**UMPS (Uridine 5'-monophosphate synthase) in Gallus gallus [F1NPH9]**

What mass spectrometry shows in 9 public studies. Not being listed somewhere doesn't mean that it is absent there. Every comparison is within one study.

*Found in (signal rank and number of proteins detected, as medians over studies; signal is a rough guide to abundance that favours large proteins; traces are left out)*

- DT40 cells	rank 450 of 5100 (2 studies, 410 to 490)
- midbrain	rank 570 of 5800 (1 study)
- liver	rank 1000 of 3300 (2 studies, 760 to 1200)
- embryonic fibroblasts	rank 880 of 2300 (1 study)
- bursa of Fabricius (Gallus gallus with Reticuloendotheliosis virus)	rank 1400 of 5600 (1 study)
- brain	rank 1900 of 6300 (1 study)

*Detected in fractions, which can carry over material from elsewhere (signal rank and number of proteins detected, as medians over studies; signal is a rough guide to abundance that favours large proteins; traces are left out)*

- DT40 cells, chromatin	rank 1400 of 5700 (1 study)

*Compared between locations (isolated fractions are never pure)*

- Gallus gallus embryo cells; migrasomes (collagen) vs cell body: 1.7-fold lower (n=3)
- Gallus gallus embryo cells; migrasomes (trypsin) vs cell body: 1.8-fold lower (n=2)